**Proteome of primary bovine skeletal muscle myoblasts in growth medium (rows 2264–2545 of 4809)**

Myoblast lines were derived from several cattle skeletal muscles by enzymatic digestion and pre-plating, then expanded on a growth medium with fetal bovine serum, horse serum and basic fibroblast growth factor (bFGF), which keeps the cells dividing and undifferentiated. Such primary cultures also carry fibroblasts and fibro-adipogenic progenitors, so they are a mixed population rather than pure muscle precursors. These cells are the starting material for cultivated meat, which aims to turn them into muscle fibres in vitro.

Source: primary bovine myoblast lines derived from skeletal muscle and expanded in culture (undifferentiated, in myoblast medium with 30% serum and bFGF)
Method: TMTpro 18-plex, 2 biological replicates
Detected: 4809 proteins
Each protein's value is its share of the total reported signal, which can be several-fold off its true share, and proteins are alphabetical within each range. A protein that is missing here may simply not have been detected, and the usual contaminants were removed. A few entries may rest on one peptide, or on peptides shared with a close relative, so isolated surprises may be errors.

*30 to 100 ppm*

| gene name | protein id | name |
| --- | --- | --- |
| A0A0A0MP92 | A0A0A0MP92 | Serpin A3-7 |
| A0A3Q1LL95 | A0A3Q1LL95 | Collagen type V alpha 2 chain |
| A0A3Q1LLK4 | A0A3Q1LLK4 | Uncharacterized protein |
| A0A3Q1LN15 | A0A3Q1LN15 | Galectin |
| A0A3Q1LPC9 | A0A3Q1LPC9 | Nucleoporin 58 |
| A0A3Q1LQB1 | A0A3Q1LQB1 | Dynein axonemal heavy chain 11 |
| A0A3Q1LU31 | A0A3Q1LU31 | Kinesin family member 13B |
| A0A3Q1MT97 | A0A3Q1MT97 | Integrin subunit alpha 8 |
| A0A3Q1MWE7 | A0A3Q1MWE7 | Thyroid hormone receptor interactor 13 |
| A0A3Q1MY58 | A0A3Q1MY58 | Uncharacterized protein |
| A0A3Q1NCU9 | A0A3Q1NCU9 | Uncharacterized protein |
| A0A3Q1NET6 | A0A3Q1NET6 | Ribosomal RNA processing 1 |
| A0A3S5ZPX3 | A0A3S5ZPX3 | Mitogen-activated protein kinase kinase 2 |
| AAAS | F6QCG0 | Aladin WD repeat nucleoporin |
| AASS | A8E657 | Alpha-aminoadipic semialdehyde synthase, mitochondrial |
| ACAA1 | Q3ZC41 | Acetyl-CoA acyltransferase 1 |
| ACAD9 | A0A3Q1MP25 | Acyl-CoA dehydrogenase family member 9 |
| ADAM10 | Q10741 | Disintegrin and metalloproteinase domain-containing protein 10 |
| ADAM17 | E1B867 | ADAM metallopeptidase domain 17 |
| AFG2A | A0A3Q1LMS2 | Spermatogenesis associated 5 |
| AK1 | P00570 | Adenylate kinase isoenzyme 1 |
| ALDH1L2 | E1BDG9 | 10-formyltetrahydrofolate dehydrogenase |
| ALDH5A1 | E1BDP3 | Succinate-semialdehyde dehydrogenase |
| ALG11 | E1B756 | ALG11 alpha-1,2-mannosyltransferase |
| ALPK3 | F1N5U0 | Alpha kinase 3 |
| ANLN | F1MBT6 | Anillin actin binding protein |
| ANXA8 | Q95L54 | Annexin A8 |
| AP2S1 | Q17QC5 | AP-2 complex subunit sigma |
| ARFGAP3 | Q17R07 | ADP-ribosylation factor GTPase-activating protein 3 |
| ARFIP1 | A0A3Q1LN78 | ADP ribosylation factor interacting protein 1 |
| ARHGEF2 | A0A3Q1LNZ7 | Rho/Rac guanine nucleotide exchange factor 2 |
| ARL6IP6 | Q3MHM8 | ADP-ribosylation factor-like protein 6-interacting protein 6 |
| ATP5MG | Q28852 | ATP synthase F(0) complex subunit g, mitochondrial |
| ATP6V0A1 | Q29466 | V-type proton ATPase 116 kDa subunit a 1 |
| ATRN | A0A3S5ZP40 | Attractin |
| BAG3 | F1MIU2 | BCL2 associated athanogene 3 |
| BCAM | Q9MZ08 | Basal cell adhesion molecule |
| BCAT2 | Q5EA40 | Branched-chain-amino-acid aminotransferase, mitochondrial |
| BICD2 | G3N3P0 | BICD cargo adaptor 2 |
| BSCL2 | Q5E9P6 | Seipin |
| BTF3L4 | Q2KIY7 | Transcription factor BTF3 homolog 4 |
| C3 | Q2UVX4 | Complement C3 |
| CAB39 | Q29RI6 | Calcium-binding protein 39 |
| CAPN7 | E1BIX3 | Calpain 7 |
| CARM1 | A0A3Q1MWG1 | Coactivator associated arginine methyltransferase 1 |
| CCDC127 | A4FUC7 | CCDC127 protein |
| CCDC6 | F1N091 | Coiled-coil domain containing 6 |
| CD2BP2 | A4IFR1 | CD2 cytoplasmic tail binding protein 2 |
| CD58 | F6PZJ9 | CD58 molecule |
| CDC73 | E1BPQ8 | Cell division cycle 73 |
| CDKN1A | A5PKM2 | CDKN1A protein |
| CEMIP | E1BKX1 | Cell migration inducing hyaluronidase 1 |
| CFDP1 | Q8HXY9 | Craniofacial development protein 1 |
| CHMP4A | A2VDY3 | Charged multivesicular body protein 4a |
| CHMP6 | Q148L0 | Charged multivesicular body protein 6 |
| CIP2A | A4IF91 | Cell proliferation regulating inhibitor of protein phosphatase 2A |
| CLIC1 | Q5E9B7 | Chloride intracellular channel protein 1 |
| CLIP2 | A0A3Q1N033 | CAP-Gly domain containing linker protein 2 |
| CLMP | A0A3Q1LW24 | CXADR like membrane protein |
| CLPTM1 | Q2NL17 | Putative lipid scramblase CLPTM1 |
| CLTB | P04975 | Clathrin light chain B |
| COPS6 | A6QQ21 | COP9 signalosome complex subunit 6 |
| CORO7 | Q0V8F1 | Coronin-7 |
| CPNE3 | A5PJY9 | CPNE3 protein |
| CRK | E1BQ32 | CRK proto-oncogene, adaptor protein |
| CTCF | Q08DH9 | CCCTC-binding factor |
| CTPS1 | A0JNE9 | CTP synthase |
| DAP3 | A0A452DHU5 | 28S ribosomal protein S29, mitochondrial |
| DCLK1 | A0A3S5ZPE7 | non-specific serine/threonine protein kinase |
| DDX47 | Q29S22 | Probable ATP-dependent RNA helicase DDX47 |
| DHRS7B | Q3T0R4 | Dehydrogenase/reductase SDR family member 7B |
| DIAPH1 | A0A3Q1LUD9 | Diaphanous related formin 1 |
| DICER1 | Q6TUI4 | Endoribonuclease Dicer |
| DNAJC11 | Q2NL21 | DnaJ homolog subfamily C member 11 |
| DNAJC16 | A7MBJ0 | DNAJC16 protein |
| DTYMK | F1MJB1 | Deoxythymidylate kinase |
| DYNLL1 | P61285 | Dynein light chain 1, cytoplasmic |
| EDC4 | A0A3Q1M752 | Enhancer of mRNA decapping 4 |
| EDEM3 | A0A3Q1M3M5 | alpha-1,2-Mannosidase |
| EED | Q3SZ25 | Polycomb protein EED |
| EEF1E1 | Q3SZ15 | Eukaryotic translation elongation factor 1 epsilon 1 |
| EIF2B1 | Q0IIF2 | Translation initiation factor eIF2B subunit alpha |
| EIF4E2 | A0A3Q1LSC2 | Eukaryotic translation initiation factor 4E family member 2 |
| ENPP1 | F1MNS5 | Ectonucleotide pyrophosphatase/phosphodiesterase 1 |
| EXOC2 | E1BDW9 | Exocyst complex component 2 |
| EXOC7 | F1N6V4 | Exocyst complex component 7 |
| EXOC8 | A4IF89 | Exocyst complex component 8 |
| F1MZU1 | F1MZU1 | La ribonucleoprotein domain family member 1 |
| F1N6I9 | F1N6I9 | TRIO and F-actin binding protein |
| F1N735 | F1N735 | Lysine demethylase 2A |
| F6QXG7 | F6QXG7 | GRB10 interacting GYF protein 2 |
| FDXR | P08165 | NADPH:adrenodoxin oxidoreductase, mitochondrial |
| FKBP2 | Q32PA9 | Peptidyl-prolyl cis-trans isomerase FKBP2 |
| FOXK1 | F1MP14 | Forkhead box K1 |
| FST | P50291 | Follistatin |
| FSTL1 | Q58D84 | Follistatin-related protein 1 |
| GALNT2 | A0A3Q1M986 | Polypeptide N-acetylgalactosaminyltransferase |
| GATAD2A | A0A3Q1M2D2 | GATA zinc finger domain containing 2A |
| GATB | A0A3Q1LJS0 | Glutamyl-tRNA(Gln) amidotransferase subunit B, mitochondrial |
| GBF1 | E1BMC4 | Golgi brefeldin A resistant guanine nucleotide exchange factor 1 |
| GCN1 | F1MZT7 | GCN1 activator of EIF2AK4 |
| GEMIN8 | Q1LZ79 | Gem-associated protein 8 |
| GFM2 | A6QNM2 | Ribosome-releasing factor 2, mitochondrial |
| GFPT2 | Q08DQ2 | Glutamine--fructose-6-phosphate aminotransferase [isomerizing] 2 |
| GLDC | E1BJQ1 | Glycine cleavage system P protein |
| GLT8D1 | Q5E9E7 | Glycosyltransferase 8 domain-containing protein 1 |
| GNAQ | E1BA29 | G protein subunit alpha q |
| GNPAT | A4IF87 | Dihydroxyacetone phosphate acyltransferase |
| GRB2 | Q3T0F9 | Growth factor receptor-bound protein 2 |
| GTF2E2 | Q2KJF9 | General transcription factor IIE subunit 2 |
| HACD2 | Q2KIP8 | Very-long-chain (3R)-3-hydroxyacyl-CoA dehydratase 2 |
| HCFC1 | E1BGF3 | Host cell factor C1 |
| HEATR3 | A0JN78 | HEAT repeat containing 3 |
| HERC4 | A0A3Q1LS42 | HECT and RLD domain containing E3 ubiquitin protein ligase 4 |
| HEXB | H7BWW2 | Beta-hexosaminidase |
| HGS | Q0V8S0 | Hepatocyte growth factor-regulated tyrosine kinase substrate |
| HMGN3 | Q3ZBV4 | High mobility group nucleosome-binding domain-containing protein 3 |
| HPRT1 | Q3SZ18 | Hypoxanthine-guanine phosphoribosyltransferase |
| HSD17B11 | Q2KIS5 | Hydroxysteroid (17-beta) dehydrogenase 11 |
| HSPA13 | Q2TBX4 | Heat shock 70 kDa protein 13 |
| IL18 | Q9TU73 | Interleukin-18 |
| IL6ST | E1BD36 | Interleukin 6 signal transducer |
| ING4 | Q3T095 | Inhibitor of growth protein 4 |
| IRF3 | Q4JF28 | Interferon regulatory factor 3 |
| ISOC1 | A6QLY4 | Isochorismatase domain-containing protein 1 |
| JAM3 | A7YW22 | JAM3 protein |
| KCMF1 | Q1LZE1 | E3 ubiquitin-protein ligase KCMF1 |
| KIFBP | Q3SYS9 | KIF-binding protein |
| LAMB2 | E1BDK6 | Laminin subunit beta-2 |
| LTBP2 | A0A3Q1M3H2 | Latent-transforming growth factor beta-binding protein 2 |
| LTN1 | F1MTS8 | Listerin E3 ubiquitin protein ligase 1 |
| MAK16 | Q1RML7 | Protein MAK16 homolog |
| MAN1B1 | G3MXQ8 | alpha-1,2-Mannosidase |
| MAN2B1 | Q29451 | Lysosomal alpha-mannosidase |
| MAP1B | A0A3Q1MTY6 | Microtubule associated protein 1B |
| MAP7D3 | F1N469 | MAP7 domain containing 3 |
| MCCC2 | E1BPP6 | Methylcrotonoyl-CoA carboxylase 2 |
| MCM2 | A0A3Q1LHC9 | DNA helicase |
| MFAP1 | Q5EA98 | Microfibrillar-associated protein 1 |
| MFN2 | D7GLD0 | Mitofusin 2 |
| MGAT2 | E1BB36 | Mannosyl (alpha-1,6-)-glycoprotein beta-1,2-N-acetylglucosaminyltransferase |
| MRPL19 | Q2HJI0 | Large ribosomal subunit protein bL19m |
| MRPL38 | Q3ZBF3 | Large ribosomal subunit protein mL38 |
| MRPL40 | F1N1R3 | Mitochondrial ribosomal protein L40 |
| MRPL48 | Q2YDI5 | Large ribosomal subunit protein mL48 |
| MRPS11 | P82911 | Small ribosomal subunit protein uS11m |
| MRPS23 | F1MZW1 | 28S ribosomal protein S23, mitochondrial |
| MRPS34 | F1MKN3 | 28S ribosomal protein S34, mitochondrial |
| MTMR9 | A7MB43 | Myotubularin-related protein 9 |
| MTRF1 | Q3MHI7 | Peptide chain release factor 1, mitochondrial |
| MYH2 | Q9BE41 | Myosin-2 |
| NAXD | E1BNQ4 | ATP-dependent (S)-NAD(P)H-hydrate dehydratase |
| NCBP2 | Q3ZBJ1 | Nuclear cap-binding protein subunit 2 |
| NDUFA6 | Q02366 | NADH dehydrogenase [ubiquinone] 1 alpha subcomplex subunit 6 |
| NEK7 | A0A3Q1M4K7 | NIMA related kinase 7 |
| NFKB2 | A7MBB7 | NFKB2 protein |
| NLN | A2VDQ5 | Neurolysin, mitochondrial |
| NMNAT1 | Q0VD50 | Nicotinamide/nicotinic acid mononucleotide adenylyltransferase 1 |
| NOC3L | A0A3Q1NA56 | Nucleolar complex protein 3 homolog |
| NRM | Q32LM8 | Nurim |
| NRP1 | E1BMX5 | Neuropilin |
| NSUN2 | F1MK61 | NOP2/Sun RNA methyltransferase 2 |
| NT5C | G3X6X2 | 5', 3'-nucleotidase, cytosolic |
| NT5DC3 | F1MYW0 | 5'-nucleotidase domain containing 3 |
| NUP133 | F1MM55 | Nucleoporin 133 |
| NUP153 | A0A3Q1MAS6 | Nucleoporin 153 |
| NUP155 | A0A3Q1M9F3 | Nucleoporin 155 |
| NUP85 | Q3ZC98 | Nuclear pore complex protein Nup85 |
| NUP98 | E1BCV4 | Nucleoporin 98 |
| OCIAD2 | Q3SYY7 | OCIA domain-containing protein 2 |
| ODR4 | F1N582 | Odr-4 GPCR localization factor homolog |
| P50448 | P50448 | Factor XIIa inhibitor |
| PAM16 | F2Z4I9 | Presequence translocase associated motor 16 |
| PARN | P69341 | Poly(A)-specific ribonuclease PARN |
| PARP16 | A0A3Q1LT84 | Poly [ADP-ribose] polymerase |
| PAX6 | Q1LZF1 | Paired box protein Pax-6 |
| PBXIP1 | A6QLY7 | Pre-B-cell leukemia transcription factor-interacting protein 1 |
| PCID2 | Q2TBN6 | PCI domain-containing protein 2 |
| PDCD4 | A0A3Q1MZU3 | Programmed cell death 4 |
| PDIA5 | Q2KIL5 | Protein disulfide-isomerase A5 |
| PDS5B | A0A3Q1MUX7 | PDS5 cohesin associated factor B |
| PDXDC1 | A7MBC2 | Pyridoxal-dependent decarboxylase domain-containing protein 1 |
| PEX16 | Q2KII7 | Peroxisomal membrane protein PEX16 |
| PEX3 | A6H7C2 | Peroxisomal biogenesis factor 3 |
| PGAM5 | E1BIE7 | PGAM family member 5, mitochondrial serine/threonine protein phosphatase |
| PGM2L1 | A5PKH8 | PGM2L1 protein |
| PGRMC1 | Q17QC0 | Membrane-associated progesterone receptor component 1 |
| PIGK | Q3MHZ7 | GPI-anchor transamidase |
| PLAA | A7Z055 | PLAA protein |
| PLPP3 | Q3SZE3 | Phospholipid phosphatase 3 |
| PNPT1 | E1BIQ0 | Polyribonucleotide nucleotidyltransferase 1 |
| POFUT1 | Q7YRE6 | POFUT1 protein |
| POFUT2 | F1MPI4 | Protein O-fucosyltransferase 2 |
| POLE3 | Q3SZN5 | DNA polymerase epsilon subunit 3 |
| POM121C | E1BG57 | POM121 transmembrane nucleoporin C |
| PPP1R2 | F1MTZ0 | Protein phosphatase inhibitor 2 |
| PRDX3 | P35705 | Thioredoxin-dependent peroxide reductase, mitochondrial |
| PREB | E1BL12 | Prolactin regulatory element binding |
| PRNP | P10279 | Major prion protein |
| PTGES3 | Q3ZBF7 | Prostaglandin E synthase 3 |
| PTGR2 | Q32L99 | Prostaglandin reductase 2 |
| PUS7 | Q08DI8 | Pseudouridylate synthase 7 homolog |
| PWP2 | A0A3Q1NJ83 | WD_REPEATS_REGION domain-containing protein |
| PYCR3 | Q58D08 | Pyrroline-5-carboxylate reductase 3 |
| QRSL1 | Q29RP9 | Glutamyl-tRNA(Gln) amidotransferase subunit A, mitochondrial |
| RAB27A | A6QLB1 | RAB27A protein |
| RAB3GAP1 | A0A3Q1MFP2 | RAB3 GTPase activating protein catalytic subunit 1 |
| RAD50 | G3X6W2 | RAD50 double strand break repair protein |
| RANBP3 | A0A3Q1LX08 | RAN binding protein 3 |
| RBBP7 | Q3SWX8 | Histone-binding protein RBBP7 |
| RBM27 | A0A3Q1M153 | RNA-binding protein 27 |
| RBM7 | Q3MHY8 | RNA-binding protein 7 |
| RNASEH2B | Q3ZBI3 | Ribonuclease H2 subunit B |
| RP2 | A7Z024 | Protein XRP2 |
| RPP30 | Q3SZ21 | Ribonuclease P protein subunit p30 |
| RPSA | P26452 | Small ribosomal subunit protein uS2 |
| SAFB2 | E1BDE7 | Scaffold attachment factor B2 |
| SCAMP1 | A0A3Q1LYD5 | Secretory carrier-associated membrane protein |
| SCAMP2 | A6QR35 | Secretory carrier-associated membrane protein |
| SDE2 | F1MWF8 | SDE2 telomere maintenance homolog |
| SEC24A | A6QNT8 | Protein transport protein Sec24A |
| SHC1 | Q0IIE2 | SHC-transforming protein 1 |
| SKIC8 | Q32LN7 | Superkiller complex protein 8 |
| SLC30A6 | Q0VC54 | Zinc transporter 6 |
| SMARCAD1 | E1B7X9 | SWI/SNF-related matrix-associated actin-dependent regulator of chromatin subfamily A containing DEAD/H box 1 |
| SMARCC1 | F1MYU1 | SWI/SNF related, matrix associated, actin dependent regulator of chromatin subfamily c member 1 |
| SMARCD1 | Q2TBN1 | SWI/SNF-related matrix-associated actin-dependent regulator of chromatin subfamily D member 1 |
| SMARCE1 | A5PKF6 | SMARCE1 protein |
| SMS | Q3SZA5 | Spermine synthase |
| SNX17 | Q5EA77 | Sorting nexin-17 |
| SNX27 | A5PKA5 | Sorting nexin-27 |
| SNX9 | A0A3Q1LUG5 | Sorting nexin |
| SRBD1 | E1BIF3 | S1 RNA binding domain 1 |
| SRRM2 | A0A3Q1M0D6 | Serine/arginine repetitive matrix 2 |
| SRSF11 | Q148M1 | Serine and arginine rich splicing factor 11 |
| STAG2 | A0A3Q1MJV3 | Stromal antigen 2 |
| STAM | A0A3Q1LUU3 | Signal transducing adaptor molecule |
| STAT5A | Q95115 | Signal transducer and activator of transcription 5A |
| STK24 | A0A3Q1M0C2 | Serine/threonine kinase 24 |
| STX4 | Q3SWZ3 | Syntaxin-4 |
| SUPV3L1 | A6QP28 | SUPV3L1 protein |
| SURF1 | A0A3Q1MQS6 | SURF1-like protein |
| TAMM41 | Q32L81 | Phosphatidate cytidylyltransferase, mitochondrial |
| TAPBP | Q2NL04 | TAP binding protein |
| TAX1BP3 | Q3ZCD3 | Tax1-binding protein 3 |
| TBL3 | A0A3Q1LVW7 | Transducin beta-like protein 3 |
| TCHH | A0A3Q1LZM5 | EF-hand domain-containing protein |
| TCOF1 | E1BHU1 | Treacle ribosome biogenesis factor 1 |
| TEAD1 | A0A3Q1M3C1 | TEA domain transcription factor 1 |
| THOC3 | Q29RH4 | THO complex subunit 3 |
| THOC5 | A4IFQ0 | THO complex subunit 5 homolog |
| THOC6 | A0A3Q1MZJ3 | THO complex 6 |
| TIMM17B | Q2HJE9 | Mitochondrial import inner membrane translocase subunit Tim17-B |
| TJP1 | F1N2D3 | Tight junction protein 1 |
| TM7SF2 | Q8WMV1 | Delta(14)-sterol reductase TM7SF2 |
| TMEM11 | A5D7N3 | Transmembrane protein 11, mitochondrial |
| TMEM168 | A0JNG0 | Transmembrane protein 168 |
| TNPO2 | A0A3Q1MEC9 | Transportin 2 |
| TNS1 | Q9GLM4 | Tensin-1 |
| TOLLIP | Q2LGB5 | Toll-interacting protein |
| TTLL12 | Q08E58 | Tubulin tyrosine ligase like 12 |
| UBXN1 | Q32KW2 | UBX domain-containing protein 1 |
| USO1 | P41541 | General vesicular transport factor p115 |
| USP15 | Q2HJE4 | Ubiquitin carboxyl-terminal hydrolase 15 |
| USP47 | A0A3Q1NK97 | Ubiquitin specific peptidase 47 |
| USP9X | G5E630 | ubiquitinyl hydrolase 1 |
| UTP11 | F1N165 | U3 small nucleolar RNA-associated protein 11 |
| UTP3 | F1MSF6 | UTP3, small subunit processome component |
| VMA21 | A2VDK9 | Vacuolar ATPase assembly integral membrane protein VMA21 |
| VPS13D | E1BIF6 | Vacuolar protein sorting 13 homolog D |
| VPS4A | G3X8E2 | vesicle-fusing ATPase |
| WASL | Q95107 | Actin nucleation-promoting factor WASL |
| WBP11 | E1BNM6 | WW domain binding protein 11 |
| WDR12 | Q0VC24 | Ribosome biogenesis protein WDR12 |
| WDR75 | F1MCR2 | WD repeat domain 75 |
| XAB2 | A0A3Q1LL70 | XPA binding protein 2 |
| XPNPEP3 | E1BNA2 | X-prolyl aminopeptidase 3 |
| YJU2 | Q17QL3 | Coiled-coil domain containing 94 |
| YWHAQ | Q3SZI4 | 14-3-3 protein theta |
| ZC3H18 | E1BC96 | Zinc finger CCCH-type containing 18 |
| ZDHHC20 | Q0VC89 | Palmitoyltransferase ZDHHC20 |
| ZNF512 | A4FV61 | Zinc finger protein 512 |